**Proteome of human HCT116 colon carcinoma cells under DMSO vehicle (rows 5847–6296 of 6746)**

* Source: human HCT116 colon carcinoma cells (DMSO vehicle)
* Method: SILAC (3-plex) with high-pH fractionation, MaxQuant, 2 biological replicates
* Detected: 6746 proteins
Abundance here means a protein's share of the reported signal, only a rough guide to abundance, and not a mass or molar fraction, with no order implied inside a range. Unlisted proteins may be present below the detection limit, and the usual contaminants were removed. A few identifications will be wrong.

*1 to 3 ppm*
* AAK1 AP2-associated protein kinase 1 [Q2M2I8]
* ABCB8 Mitochondrial potassium channel ATP-binding subunit [Q9NUT2]
* ABHD17B Alpha/beta hydrolase domain-containing protein 17B [Q5VST6]
* ACAD10 Acyl-CoA dehydrogenase family member 10 [Q6JQN1]
* ACSF2 Medium-chain acyl-CoA ligase ACSF2, mitochondrial [Q96CM8]
* ADARB1 Double-stranded RNA-specific editase 1 [P78563]
* ADAT3 Probable inactive tRNA-specific adenosine deaminase-like protein 3 [Q96EY9]
* ADGRE2 Adhesion G protein-coupled receptor E2 [M0R0K5]
* AEBP2 AE binding protein 2, isoform CRA [G5EA50]
* AFAP1 Actin filament-associated protein 1 [Q8N556]
* AGAP1 [F5GXM9]
* AGO3 Protein argonaute-3 [Q9H9G7]
* AKAP11 A-kinase anchor protein 11 [Q9UKA4]
* ALKBH1 AlkB homolog 1, histone H2A dioxygenase [H0YJF3]
* ANAPC16 Anaphase-promoting complex subunit 16 [Q96DE5]
* ANKRD13A Ankyrin repeat domain-containing protein 13A [Q8IZ07]
* ANKRD27 Ankyrin repeat domain-containing protein 27 [Q96NW4]
* AP5B1 AP-5 complex subunit beta-1 [Q2VPB7]
* APBB2 Amyloid beta A4 precursor protein-binding family B member 2 [H0YAJ5]
* APC Adenomatous polyposis coli protein [P25054]
* APOBEC3F DNA dC->dU-editing enzyme APOBEC-3F [Q8IUX4]
* ARFGAP3 ADP-ribosylation factor GTPase-activating protein 3 [H0Y6A0]
* ARVCF ARVCF delta catenin family member [C9JJX6]
* ASB3 Ankyrin repeat and SOCS box protein 3 [Q9Y575]
* ASH1L Histone-lysine N-methyltransferase ASH1L [Q9NR48]
* ATG2A Autophagy-related protein 2 homolog A [H7C3T2]
* ATXN7L3B Ataxin-7-like protein 3B [Q96GX2]
* BPGM Bisphosphoglycerate mutase [P07738]
* BRPF1 Peregrin [P55201]
* BTBD10 BTB (POZ) domain containing 10, isoform CRA_c [B7Z503]
* CABIN1 Calcineurin-binding protein cabin-1 [Q9Y6J0]
* CALCOCO1 Calcium-binding and coiled-coil domain-containing protein 1 [Q9P1Z2]
* CAMKK2 Calcium/calmodulin-dependent protein kinase kinase 2 [Q96RR4]
* CASP8AP2 CASP8-associated protein 2 [Q9UKL3]
* CCDC88C Protein Daple [Q9P219]
* CCNY Cyclin-Y [Q8ND76]
* CDC25B M-phase inducer phosphatase 2 [P30305]
* CDC25C M-phase inducer phosphatase 3 [P30307]
* CDC42EP3 Cdc42 effector protein 3 [C9JEZ4]
* CDC7 Cell division cycle 7-related protein kinase [O00311]
* CDCA4 Cell division cycle-associated protein 4 [Q9BXL8]
* CDK11A Cyclin-dependent kinase 11A [Q9UQ88]
* CDK13 Cyclin-dependent kinase 13 [Q14004]
* CLK1 Dual specificity protein kinase CLK1 [P49759]
* CLK2 Dual-specificity protein kinase CLK2 [B1AVT0]
* CLSTN1 Calsyntenin-1 [Q5SR54]
* COL12A1 Collagen alpha-1(XII) chain [Q99715]
* COL18A1 Collagen alpha-1(XVIII) chain [P39060]
* COMMD10 COMM domain containing 10, isoform CRA [D6RJ90]
* COQ7 5-demethoxyubiquinone hydroxylase, mitochondrial [H3BP28]
* COX19 Cytochrome c oxidase assembly protein COX19 [Q49B96]
* CRBN Protein cereblon [J3QT87]
* CUL9 Cullin-9 [Q8IWT3]
* DCAF11 DDB1- and CUL4-associated factor 11 [Q8TEB1]
* DCUN1D3 DCN1-like protein 3 [Q8IWE4]
* DIP2A Disco-interacting protein 2 homolog A [Q14689]
* DIS3L DIS3-like exonuclease 1 [Q8TF46]
* DLG5 Disks large homolog 5 [Q8TDM6]
* DNAAF2 Protein kintoun [Q9NVR5]
* DNAJB2 DnaJ homolog subfamily B member 2 [P25686]
* DTX2 E3 ubiquitin-protein ligase [E7ET89]
* EDEM3 ER degradation-enhancing alpha-mannosidase-like protein 3 [Q9BZQ6]
* ELFN2 Protein phosphatase 1 regulatory subunit 29 [Q5R3F8]
* ELOVL7 ELOVL fatty acid elongase 7 [D6RE10]
* EPDR1 Mammalian ependymin-related protein 1 [Q9UM22]
* EPHB2 Ephrin type-B receptor 2 [B1AKC9]
* EPHB4 EPH receptor B4, isoform CRA [Q96L35]
* EPM2AIP1 EPM2A-interacting protein 1 [Q7L775]
* ERCC5 DNA excision repair protein ERCC-5 [P28715]
* EXO1 Exonuclease 1 [Q9UQ84]
* FAM118A Protein FAM118A [Q9NWS6]
* FAM76B Protein FAM76B [F5GX09]
* FAM8A1 Protein FAM8A1 [Q9UBU6]
* FBRS Probable fibrosin-1 [Q9HAH7]
* FBXO44 F-box only protein 44 [Q9H4M3]
* FCSK L-fucose kinase [Q8N0W3]
* FIZ1 Flt3-interacting zinc finger protein 1 [Q96SL8]
* GATAD1 GATA zinc finger domain-containing protein 1 [Q8WUU5]
* GDAP2 Ganglioside-induced differentiation-associated protein 2 [Q9NXN4]
* GOLGA1 Golgin subfamily A member 1 [Q92805]
* GPCPD1 Glycerophosphocholine phosphodiesterase GPCPD1 [Q9NPB8]
* GPRC5C G protein-coupled receptor class C group 5 member C [A8MXZ4]
* GXYLT1 Glucoside xylosyltransferase 1 [Q4G148]
* HDAC4 Histone deacetylase 4 [P56524]
* HDAC8 Histone deacetylase 8 [Q9BY41]
* HLA-E HLA class I histocompatibility antigen, alpha chain E [P13747]
* HMGN3 High mobility group nucleosome-binding domain-containing protein 3 [Q15651]
* HSD17B8 (3R)-3-hydroxyacyl-CoA dehydrogenase [Q92506]
* HSPB8 Heat shock protein beta-8 [Q9UJY1]
* IBTK Inhibitor of Bruton tyrosine kinase [E9PDR5]
* IFT56 Intraflagellar transport protein 56 [B7Z2T3]
* ING1 Inhibitor of growth protein 1 [Q9UK53]
* INO80E INO80 complex subunit E [Q8NBZ0]
* IP6K1 Inositol hexakisphosphate kinase 1 [Q92551]
* IRF6 Interferon regulatory factor 6 [O14896]
* ISCA1 Iron-sulfur cluster assembly 1 homolog, mitochondrial [Q9BUE6]
* JADE3 Protein Jade-3 [Q92613]
* KANSL1 KAT8 regulatory NSL complex subunit 1 [Q7Z3B3]
* KAT14 Cysteine-rich protein 2-binding protein [Q9H8E8]
* KAT6A Histone acetyltransferase [A5PLL3]
* KDM2B Lysine-specific demethylase 2B [Q8NHM5]
* KIFAP3 Kinesin-associated protein 3 [Q92845]
* KLHL36 Kelch-like protein 36 [Q8N4N3]
* LETMD1 LETM1 domain-containing protein 1 [Q6P1Q0]
* LTBR Tumor necrosis factor receptor superfamily member 3 [P36941]
* LYSMD2 LysM and putative peptidoglycan-binding domain-containing protein 2 [Q8IV50]
* LZTR1 Leucine-zipper-like transcriptional regulator 1 [Q8N653]
* MACF1 Microtubule-actin cross-linking factor 1, isoforms 1/2/3/5 [H0YD69]
* MACROD1 ADP-ribose glycohydrolase MACROD1 [Q9BQ69]
* MANEA Glycoprotein endo-alpha-1,2-mannosidase [Q5SRI9]
* MAST2 Microtubule-associated serine/threonine-protein kinase 2 [Q6P0Q8]
* MAU2 MAU2 chromatid cohesion factor homolog [Q9Y6X3]
* MBD1 Methyl-CpG-binding domain protein 1 [Q9UIS9]
* MED26 Mediator of RNA polymerase II transcription subunit 26 [O95402]
* MELTF Melanotransferrin [P08582]
* METAP1D Methionine aminopeptidase 1D, mitochondrial [Q6UB28]
* METTL10 Protein-lysine N-methyltransferase METTL10 [G3V238]
* MICALL1 MICAL-like protein 1 [Q8N3F8]
* MIS18A Protein Mis18-alpha [Q9NYP9]
* MLLT10 Protein AF-10 [P55197]
* MLX Max-like protein X [Q9UH92]
* MOCOS Molybdenum cofactor sulfurase [Q96EN8]
* MPV17L2 Mpv17-like protein 2 [Q567V2]
* MTFR1L Mitochondrial fission regulator 1-like [Q9H019]
* MTIF3 Translation initiation factor IF-3, mitochondrial [Q9H2K0]
* MTMR9 Myotubularin-related protein 9 [Q96QG7]
* MTRF1L Peptide chain release factor 1-like, mitochondrial [Q9UGC7]
* MYC Myc proto-oncogene protein [P01106]
* NAB1 NGFI-A-binding protein 1 [Q13506]
* NAGLU Alpha-N-acetylglucosaminidase [P54802]
* NCOA2 Nuclear receptor coactivator 2 [Q15596]
* NDOR1 NADPH-dependent diflavin oxidoreductase 1 [Q9UHB4]
* NDUFAF6 NADH dehydrogenase (ubiquinone) complex I, assembly factor 6 [Q330K2]
* NEU1 Sialidase-1 [E9PIF4]
* NEURL4 Neuralized-like protein 4 [I3L100]
* NF2 Merlin [P35240]
* NPAT Protein NPAT [Q14207]
* NTAQ1 Protein N-terminal glutamine amidohydrolase [Q96HA8]
* NUFIP1 FMR1-interacting protein NUFIP1 [Q9UHK0]
* OPTN Optineurin [Q96CV9]
* OSBPL6 Oxysterol-binding protein-related protein 6 [Q9BZF3]
* OXNAD1 Oxidoreductase NAD-binding domain-containing protein 1 [C9JLB7]
* PAN3 PAN2-PAN3 deadenylation complex subunit PAN3 [Q58A45]
* PCGF6 Polycomb group RING finger protein 6 [Q9BYE7]
* PCSK5 Proprotein convertase subtilisin/kexin type 5 [Q5JSG7]
* PDE3B cGMP-inhibited 3',5'-cyclic phosphodiesterase 3B [Q13370]
* PDSS1 All trans-polyprenyl-diphosphate synthase PDSS1 [Q5T2R2]
* PEX13 Peroxisomal membrane protein PEX13 [Q92968]
* PHKA2 Phosphorylase b kinase regulatory subunit alpha, liver isoform [P46019]
* PHLDB1 Pleckstrin homology-like domain family B member 1 [Q86UU1]
* PIAS4 E3 SUMO-protein ligase PIAS4 [Q8N2W9]
* PLEKHO2 Pleckstrin homology domain-containing family O member 2 [Q8TD55]
* POLR1H DNA-directed RNA polymerase I subunit RPA12 [Q9P1U0]
* POLR2M DNA-directed RNA polymerase II subunit GRINL1A, isoforms 4/5 [Q6EEV4]
* POT1 POT1 protection of telomeres 1 homolog (S. pombe), isoform CRA [A8MTK3]
* PPP2R2D Serine/threonine-protein phosphatase 2A 55 kDa regulatory subunit B delta isoform [Q66LE6]
* PRAF2 PRA1 family protein 2 [O60831]
* PRKAB2 5'-AMP-activated protein kinase subunit beta-2 [O43741]
* PRSS8 Prostasin [Q16651]
* PSEN1 Presenilin-1 [P49768]
* PTPN9 Tyrosine-protein phosphatase non-receptor type 9 [P43378]
* PTPRE Receptor-type tyrosine-protein phosphatase epsilon [P23469]
* PTRH1 Peptidyl-tRNA hydrolase [Q86Y79]
* RABEP2 Rab GTPase-binding effector protein 2 [B4DHR0]
* RELB Transcription factor RelB [D6R992]
* RERE Arginine-glutamic acid dipeptide repeats protein [Q9P2R6]
* RETREG3 Reticulophagy regulator 3 [Q86VR2]
* RFWD3 E3 ubiquitin-protein ligase RFWD3 [Q6PCD5]
* RINL Ras and Rab interactor-like protein [Q6ZS11]
* RIPOR1 Rho family-interacting cell polarization regulator 1 [Q6ZS17]
* RMI1 RecQ-mediated genome instability protein 1 [Q9H9A7]
* RNF113A E3 ubiquitin-protein ligase RNF113A [O15541]
* RNPC3 RNA-binding region-containing protein 3 [Q96LT9]
* ROR2 Tyrosine-protein kinase transmembrane receptor ROR2 [Q01974]
* RP9 Retinitis pigmentosa 9 protein [Q8TA86]
* RTL8A Retrotransposon Gag-like protein 8A [Q9BWD3]
* RTTN Rotatin [Q86VV8]
* SCYL3 Protein-associating with the carboxyl-terminal domain of ezrin [X6RHX1]
* SELENOF Selenoprotein F [O60613]
* SELENOO Protein adenylyltransferase SelO, mitochondrial [Q9BVL4]
* SEMA7A Semaphorin-7A [O75326]
* SERPINB8 Serpin B8 [P50452]
* SGK3 Serine/threonine-protein kinase Sgk3 [E5RJV7]
* SIRPA Tyrosine-protein phosphatase non-receptor type substrate 1 [P78324]
* SLC12A9 Solute carrier family 12 member 9 [Q9BXP2]
* SLC26A6 Solute carrier family 26 member 6 [F8W9I8]
* SLC35A2 UDP-galactose translocator [B4DE15]
* SNX30 Sorting nexin-30 [Q5VWJ9]
* SSNA1 Microtubule nucleation factor SSNA1 [O43805]
* SSX2IP SSX family member 2 interacting protein [S4R403]
* STARD3NL MLN64 N-terminal domain homolog [C9JPX5]
* STEAP3 Metalloreductase STEAP3 [Q658P3]
* STK35 Serine/threonine-protein kinase 35 [Q8TDR2]
* STX16 Syntaxin-16 [O14662]
* STX17 Syntaxin-17 [E9PIC2]
* STXBP5 Syntaxin-binding protein 5 [Q5T5C0]
* SUFU Suppressor of fused homolog [Q9UMX1]
* TBC1D1 TBC1 domain family member 1 [H0Y8P0]
* TBC1D7 TBC1 domain family member 7 [Q5SZL3]
* TCTN3 Tectonic-3 [Q6NUS6]
* TENT2 Poly(A) RNA polymerase GLD2 [Q6PIY7]
* TGFBR1 TGF-beta receptor type-1 [B4DY26]
* TMEM115 Transmembrane protein 115 [Q12893]
* TMEM222 Transmembrane protein 222 [H0Y870]
* TMEM9 Proton-transporting V-type ATPase complex assembly regulator TMEM9 [Q9P0T7]
* TNIP1 TNFAIP3-interacting protein 1 [E7EMV7]
* TP53I11 Tumor protein p53-inducible protein 11 [E9PN66]
* TPPP Tubulin polymerization-promoting protein [O94811]
* TRAF7 E3 ubiquitin-protein ligase TRAF7 [Q6Q0C0]
* TRAPPC6B Trafficking protein particle complex subunit 6B [Q86SZ2]
* TRIAP1 TP53-regulated inhibitor of apoptosis 1 [O43715]
* TRIM41 E3 ubiquitin-protein ligase TRIM41 [Q8WV44]
* TRIM5 Tripartite motif-containing protein 5 [H7C134]
* TRNAU1AP tRNA selenocysteine 1-associated protein 1 [Q9NX07]
* TUBA8 Tubulin alpha-8 chain [Q9NY65]
* UAP1L1 UDP-N-acetylhexosamine pyrophosphorylase-like protein 1 [Q3KQV9]
* UBAC1 Ubiquitin-associated domain-containing protein 1 [Q9BSL1]
* UBE2J2 Ubiquitin-conjugating enzyme E2 J2 [B1AMF0]
* UBE3D E3 ubiquitin-protein ligase E3D [D6RD24]
* UBIAD1 UbiA prenyltransferase domain-containing protein 1 [Q9Y5Z9]
* UHRF1BP1 Chromosome 6 open reading frame 107, isoform CRA [H7C1J4]
* USP37 Ubiquitin carboxyl-terminal hydrolase 37 [Q86T82]
* USP40 Ubiquitin carboxyl-terminal hydrolase 40 [Q9NVE5]
* USP42 Ubiquitin carboxyl-terminal hydrolase 42 [C9JPC9]
* VPS13B Intermembrane lipid transfer protein VPS13B [Q7Z7G8]
* VPS72 Vacuolar protein sorting-associated protein 72 homolog [Q15906]
* WASH6P WAS protein family homolog 6 [Q9NQA3]
* WDR54 WD repeat-containing protein 54 [Q9H977]
* WDR59 GATOR2 complex protein WDR59 [Q6PJI9]
* WDR62 WD repeat-containing protein 62 [O43379]
* WDSUB1 WD repeat, SAM and U-box domain-containing protein 1 [Q8N9V3]
* WNT16 Protein Wnt [E9PH60]
* YEATS2 YEATS domain-containing protein 2 [Q9ULM3]
* YPEL5 Protein yippee-like 5 [P62699]
* YY2 Transcription factor YY2 [O15391]
* ZBTB40 Zinc finger and BTB domain-containing protein 40 [F8WAI8]
* ZNF146 Zinc finger protein OZF [Q15072]
* ZNF189 Zinc finger protein 189 [O75820]
* ZNF217 Zinc finger protein 217 [O75362]
* ZNF330 Zinc finger protein 330 [Q9Y3S2]
* ZNF408 Zinc finger protein 408 [Q9H9D4]
* ZNF525 Zinc finger protein 525 [Q8N782]
* ZNF579 Zinc finger protein 579 [Q8NAF0]
* ZNF770 Zinc finger protein 770 [Q6IQ21]

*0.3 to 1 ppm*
* ABL1 Tyrosine-protein kinase ABL1 [P00519]
* ACYP2 Acylphosphatase-2 [U3KPX8]
* ADAP1 Arf-GAP with dual PH domain-containing protein 1 [O75689]
* ADAT3 [D6W601]
* AGAP2 Arf-GAP with GTPase, ANK repeat and PH domain-containing protein 2 [Q99490]
* AGPAT3 1-acyl-sn-glycerol-3-phosphate acyltransferase gamma [Q9NRZ7]
* AGPAT4 1-acyl-sn-glycerol-3-phosphate acyltransferase delta [Q9NRZ5]
* AHDC1 Transcription factor Gibbin [Q5TGY3]
* AKR1C4 Aldo-keto reductase family 1 member C4 [P17516]
* ALKBH7 Alpha-ketoglutarate-dependent dioxygenase alkB homolog 7, mitochondrial [Q9BT30]
* AMZ2 Archaemetzincin-2 [Q86W34]
* ANKRD11 Ankyrin repeat domain-containing protein 11 [Q6UB99]
* ANKRD13D Ankyrin repeat domain-containing protein 13D [Q6ZTN6]
* ANO10 Anoctamin-10 [Q9NW15]
* AP4S1 AP-4 complex subunit sigma-1 [Q9Y587]
* APAF1 Apoptotic peptidase activating factor 1 [C9JLV4]
* APPBP2 Amyloid protein-binding protein 2 [Q92624]
* ARHGAP19 Rho GTPase-activating protein 19 [Q14CB8]
* ARHGEF35 Rho guanine nucleotide exchange factor 35 [A5YM69]
* ARHGEF5 Rho guanine nucleotide exchange factor 5 [Q12774]
* ARL6 ADP-ribosylation factor-like protein 6 [Q9H0F7]
* ARMC5 Armadillo repeat-containing protein 5 [Q96C12]
* ATG101 Autophagy-related protein 101 [Q9BSB4]
* ATP2A3 Sarcoplasmic/endoplasmic reticulum calcium ATPase 3 [Q93084]
* BACC1 BPTF-associated chromatin complex component 1 [F8W038]
* BCL9 B-cell CLL/lymphoma 9 protein [O00512]
* BIRC2 RING-type E3 ubiquitin transferase [E9PMH5]
* BSDC1 BSD domain-containing protein 1 [Q9NW68]
* BTRC F-box/WD repeat-containing protein 1A [Q9Y297]
* CAMLG Guided entry of tail-anchored proteins factor CAMLG [P49069]
* CCDC85C Coiled-coil domain-containing protein 85C [A6NKD9]
* CDC42EP2 Cdc42 effector protein 2 [O14613]
* CDK19 cyclin-dependent kinase [Q5JQZ9]
* CDR2 Cerebellar degeneration-related protein 2 [Q01850]
* CDS1 Phosphatidate cytidylyltransferase 1 [Q92903]
* CEBPG CCAAT/enhancer-binding protein gamma [P53567]
* CEMIP2 Cell surface hyaluronidase CEMIP2 [Q9UHN6]
* CEP76 Centrosomal protein of 76 kDa [Q8TAP6]
* CRTC1 CREB regulated transcription coactivator 1 [M0QX46]
* CSPG4 Chondroitin sulfate proteoglycan 4 [Q6UVK1]
* CUEDC1 CUE domain-containing protein 1 [Q9NWM3]
* CWF19L2 CWF19-like protein 2 [Q2TBE0]
* DAB2IP Disabled homolog 2-interacting protein [Q5VWQ8]
* DDHD2 Triacylglycerol hydrolase DDHD2 [O94830]
* DDX59 Probable ATP-dependent RNA helicase DDX59 [Q5T1V6]
* DEPDC1B DEP domain-containing protein 1B [Q8WUY9]
* DKFZp761A1822 RUN and SH3 domain containing 1 [Q68CX2]
* DOP1B Protein DOP1B [Q9Y3R5]
* DPH6 Diphthine--ammonia ligase [H0YNH5]
* DTWD1 tRNA-uridine aminocarboxypropyltransferase 1 [Q8N5C7]
* DYNC2I2 Cytoplasmic dynein 2 intermediate chain 2 [Q96EX3]
* E2F3 Transcription factor E2F3 [O00716]
* EEF2KMT Protein-lysine N-methyltransferase EEF2KMT [Q96G04]
* ENGASE Cytosolic endo-beta-N-acetylglucosaminidase [Q8NFI3]
* EPS8L1 Epidermal growth factor receptor kinase substrate 8-like protein 1 [Q8TE68]
* FADS3 Fatty acid desaturase 3 [E9PS00]
* FARP2 FERM, ARHGEF and pleckstrin domain-containing protein 2 [O94887]
* FASTKD1 FAST kinase domain-containing protein 1, mitochondrial [Q53R41]
* FIRRM FIGNL1-interacting regulator of recombination and mitosis [Q9NSG2]
* FKBPL FK506-binding protein-like [Q9UIM3]
* FUNDC1 FUN14 domain-containing protein 1 [Q8IVP5]
* FUT11 GDP-fucose protein O-fucosyltransferase 4 [Q495W5]
* GALK2 N-acetylgalactosamine kinase [B7ZAX5]
* GAS2L3 GAS2-like protein 3 [H0YIT6]
* GGNBP2 Gametogenetin-binding protein 2 [Q9H3C7]
* GMIP GEM-interacting protein [Q9P107]
* GNPTAB N-acetylglucosamine-1-phosphotransferase subunits alpha/beta [Q3T906]
* GORASP1 Golgi reassembly-stacking protein 1 [Q9BQQ3]
* GPSM1 G-protein-signaling modulator 1 [Q86YR5]
* GRAMD1A Protein Aster-A [Q96CP6]
* GRTP1 Growth hormone-regulated TBC protein 1 [Q5TC63]
* HECW2 E3 ubiquitin-protein ligase HECW2 [Q9P2P5]
* ICAM5 Intercellular adhesion molecule 5 [Q9UMF0]
* ILRUN Protein ILRUN [Q9H6K1]
* ING3 Inhibitor of growth protein [E7ET07]
* JAG2 Protein jagged-2 [Q9Y219]
* KATNAL1 Katanin p60 ATPase-containing subunit A-like 1 [Q9BW62]
* KBTBD6 Kelch repeat and BTB domain-containing protein 6 [Q86V97]
* KIAA0319L [C9J519]
* KIF13A Kinesin-like protein KIF13A [Q9H1H9]
* KIF27 Kinesin-like protein KIF27 [Q86VH2]
* KLC4 Kinesin light chain 4 [Q9NSK0]
* KLF4 Krueppel-like factor 4 [O43474]
* KLHL12 Kelch-like protein 12 [Q53G59]
* LCOR Ligand-dependent corepressor [Q96JN0]
* LMBR1 Limb region 1 protein homolog [Q8WVP7]
* LRRC8C Volume-regulated anion channel subunit LRRC8C [Q8TDW0]
* MACO1 Macoilin [Q8N5G2]
* MAF1 Repressor of RNA polymerase III transcription MAF1 homolog [E9PJ05]
* MAFK Transcription factor MafK [O60675]
* MAML1 Mastermind-like protein 1 [Q92585]
* MAP2 Microtubule-associated protein 2 [P11137]
* MAP3K2 Mitogen-activated protein kinase kinase kinase 2 [Q9Y2U5]
* MAP7D3 MAP7 domain-containing protein 3 [Q8IWC1]
* MARCHF6 E3 ubiquitin-protein ligase MARCHF6 [O60337]
* MARF1 Meiosis regulator and mRNA stability factor 1 [G8JLP4]
* MED7 Mediator of RNA polymerase II transcription subunit 7 [E5RIE8]
* METTL21A Protein N-lysine methyltransferase METTL21A [Q8WXB1]
* MIPOL1 Mirror-image polydactyly 1 [G3V2C4]
* MLPH Melanophilin [Q9BV36]
* MLXIP MLX-interacting protein [Q9HAP2]
* MTBP Mdm2-binding protein [Q96DY7]
* MTFR1 Mitochondrial fission regulator 1 [H0YBZ4]
* MTM1 Myotubularin [Q13496]
* MTMR14 Phosphatidylinositol-3,5-bisphosphate 3-phosphatase MTMR14 [Q8NCE2]
* MTRES1 Mitochondrial transcription rescue factor 1 [Q9P0P8]
* MYBL2 Myb-related protein B [P10244]
* MYT1L Myelin transcription factor 1-like protein [Q9UL68]
* NACC2 Nucleus accumbens-associated protein 2 [Q96BF6]
* NEK6 Serine/threonine-protein kinase Nek6 [Q5TBG7]
* NFIL3 Nuclear factor interleukin-3-regulated protein [Q16649]
* NFKBIL1 NF-kappa-B inhibitor-like protein 1 [Q5STV6]
* NPRL3 Nitrogen permease regulator 3-like protein [B7Z6Q0]
* ORAOV1 Oral cancer-overexpressed protein 1 [F5GZY6]
* OSBPL5 Oxysterol-binding protein-related protein 5 [Q9H0X9]
* PACC1 Proton-activated chloride channel [Q9H813]
* PACSIN1 Protein kinase C and casein kinase substrate in neurons 1 [F6U236]
* PBX2 Pre-B-cell leukemia transcription factor 2 [P40425]
* PCDH1 Protocadherin-1 [Q08174]
* PEX11B Peroxisomal membrane protein 11B [O96011]
* PFKFB4 6-phosphofructo-2-kinase/fructose-2, 6-biphosphatase 4 isoform 1 [Q66S35]
* PKNOX1 Homeobox protein PKNOX1 [E7EPN6]
* PLSCR3 Phospholipid scramblase [I3L161]
* POC1A POC1 centriolar protein homolog A [Q8NBT0]
* POLR3H DNA-directed RNA polymerase III subunit RPC8 [Q9Y535]
* POTEE POTE ankyrin domain family member E [Q6S8J3]
* PRKAG2 5'-AMP-activated protein kinase subunit gamma-2 [Q9UGJ0]
* PRKAR1B cAMP-dependent protein kinase type I-beta regulatory subunit [H7BYW5]
* PROS1 Vitamin K-dependent protein S [G5E9F8]
* PSD3 Pleckstrin and Sec7 domain containing 3 [E5RJ29]
* PSRC1 Proline/serine-rich coiled-coil protein 1 [Q5T2Z0]
* PTPN3 Tyrosine-protein phosphatase non-receptor type 3 [P26045]
* PTTG1 Securin [O95997]
* PYROXD1 Pyridine nucleotide-disulfide oxidoreductase domain-containing protein 1 [Q8WU10]
* RAD54L2 Helicase ARIP4 [H0Y760]
* RADX RPA1 related single stranded DNA binding protein, X-linked [B1AQ74]
* RASSF3 Ras association domain-containing protein 3 [Q86WH2]
* RBM43 RNA-binding protein 43 [Q6ZSC3]
* REEP3 Receptor expression-enhancing protein 3 [Q6NUK4]
* RFX3 Transcription factor RFX3 [P48380]
* RPAIN RPA-interacting protein [Q86UA6]
* RTL8C Retrotransposon Gag-like protein 8C [A6ZKI3]
* S100A2 Protein S100-A2 [P29034]
* SAFB2 Scaffold attachment factor B2 [Q14151]
* SAMD13 Sterile alpha motif domain-containing protein 13 [Q5VXD3]
* SATB2 DNA-binding protein SATB2 [Q9UPW6]
* SELK [F6XHT0]
* SENP6 Sentrin-specific protease 6 [Q9GZR1]
* SEPTIN6 Septin [B1AMS2]
* SH3RF1 E3 ubiquitin-protein ligase SH3RF1 [Q7Z6J0]
* SHQ1 Protein SHQ1 homolog [Q6PI26]
* SIKE1 Suppressor of IKBKE 1 [Q9BRV8]
* SLC1A3 Excitatory amino acid transporter 1 [A0A087X0U3]
* SLC35F6 Solute carrier family 35 member F6 [Q8N357]
* SLC5A3 Sodium/myo-inositol cotransporter [P53794]
* SLC7A6OS Probable RNA polymerase II nuclear localization protein SLC7A6OS [Q96CW6]
* SNAP47 Synaptosomal-associated protein 47 [H7C3C7]
* SNX15 Sorting nexin-15 [Q9NRS6]
* SORBS1 Sorbin and SH3 domain-containing protein 1 [Q9BX66]
* SORT1 Sortilin [Q99523]
* SPACA1 Sperm acrosome membrane-associated protein 1 [Q9HBV2]
* SPATA33 Spermatogenesis associated 33 [J3KRC8]
* SPOP Speckle-type POZ protein [O43791]
* SPRYD3 SPRY domain containing 3 [F8VWW7]
* SSBP4 Single-stranded DNA-binding protein 4 [Q9BWG4]
* SSH1 Protein phosphatase Slingshot homolog 1 [Q8WYL5]
* STARD4 StAR-related lipid transfer protein 4 [Q96DR4]
* STK32C Serine/threonine-protein kinase 32C [Q86UX6]
* STRADA STE20-related kinase adapter protein alpha [Q7RTN6]
* STX2 Syntaxin-2 [P32856]
* SUPT20H [F6S7C4]
* SUPT20H Transcription factor SPT20 homolog [Q8NEM7]
* TANC2 Protein TANC2 [Q9HCD6]
* TCIRG1 V-type proton ATPase subunit a [E9PNA6]
* TIMM10B Translocase of inner mitochondrial membrane 10B [F2Z2B0]
* TLE5 TLE family member 5 [Q08117]
* TMEM200A Transmembrane protein 200A [Q86VY9]
* TMEM65 Transmembrane protein 65 [Q6PI78]
* TMEM9B Transmembrane protein 9B [Q9NQ34]
* TRIML2 Probable E3 ubiquitin-protein ligase TRIML2 [Q8N7C3]
* TSC1 Hamartin [Q92574]
* TSC22D2 TSC22 domain family protein 2 [O75157]
* TSPAN6 Tetraspanin-6 [O43657]
* TSR2 Pre-rRNA-processing protein TSR2 homolog [Q969E8]
* TTYH3 Protein tweety homolog 3 [Q9C0H2]
* TXNL4B Thioredoxin-like protein 4B [Q9NX01]
* TYW3 tRNA wybutosine-synthesizing protein 3 homolog [Q6IPR3]
* TYW5 tRNA wybutosine-synthesizing protein 5 [A2RUC4]
* UBE2D2 Ubiquitin-conjugating enzyme E2 D2 [P62837]
* UBOX5 RING finger protein 37 [O94941]
* UIMC1 BRCA1-A complex subunit RAP80 [Q96RL1]
* USP25 Ubiquitin carboxyl-terminal hydrolase 25 [Q9UHP3]
* VPS13D Intermembrane lipid transfer protein VPS13D [Q5THJ4]
* VPS37C VPS37C subunit of ESCRT-I [F5H4Q5]
* WDTC1 WD and tetratricopeptide repeats protein 1 [Q8N5D0]
* WIPI1 WD repeat domain phosphoinositide-interacting protein 1 [Q5MNZ9]
* WSB2 WD repeat and SOCS box-containing protein 2 [F5H280]
* YAF2 YY1-associated factor 2 [Q8IY57]
* YY1AP1 YY1-associated protein 1 [Q9H869]
* ZDHHC17 Zinc finger DHHC-type palmitoyltransferase 17 [H0YIK0]
* ZFHX3 Zinc finger homeobox protein 3 [Q15911]
* ZFYVE19 Abscission/NoCut checkpoint regulator [H3BN64]
* ZKSCAN8 Zinc finger protein with KRAB and SCAN domains 8 [Q15776]
* ZNF444 Zinc finger protein 444 [Q8N0Y2]
* ZNF503 Zinc finger protein 503 [Q96F45]
* ZZEF1 Zinc finger ZZ-type and EF-hand domain-containing protein 1 [O43149]